Uncharacterized protein (MXAN_1651), Myxococcus xanthus

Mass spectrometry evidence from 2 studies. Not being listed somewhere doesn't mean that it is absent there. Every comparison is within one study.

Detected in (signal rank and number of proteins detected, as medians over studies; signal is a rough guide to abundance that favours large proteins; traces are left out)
- cultured cells; #890 of 4500 (2 studies, 850 to 920)

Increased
- mitomycin C (5 h) vs untreated [exponentially growing suspension cultures of Myxococcus xanthus DK1622 in CTT medium]: 7.8× (n=4)
- ddiA deletion vs wild type, both treated with mitomycin C for 5 h [exponentially growing suspension cultures of Myxococcus xanthus DK1622 in CTT medium]: 1.5× (n=4)